WIT1/2 N-terminal helical bundle domain-containing protein (VITISV_033286) in Vitis vinifera

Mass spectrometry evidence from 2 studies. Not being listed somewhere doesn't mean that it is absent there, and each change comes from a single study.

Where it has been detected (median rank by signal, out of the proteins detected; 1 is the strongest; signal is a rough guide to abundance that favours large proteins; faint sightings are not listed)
- leaf petiole; #420 of 3900 (1 study)
- leaf petiole (Vitis vinifera with Grapevine red blotch virus); #470 of 4000 (1 study)
- berry skin (Vitis vinifera with Vitis berlandieri with Vitis riparia); #400 of 1000 (1 study)
- berry skin (Vitis vinifera with Vitis labrusca); #440 of 820 (1 study)
- leaf (Vitis vinifera with Grapevine red blotch virus); #780 of 2400 (1 study)
- young leaf (Vitis vinifera with Grapevine red blotch virus); #890 of 2400 (1 study)
- berry skin; #600 of 1000 (1 study)
- young leaf; #1100 of 2400 (1 study)
- leaf; #1600 of 2900 (1 study)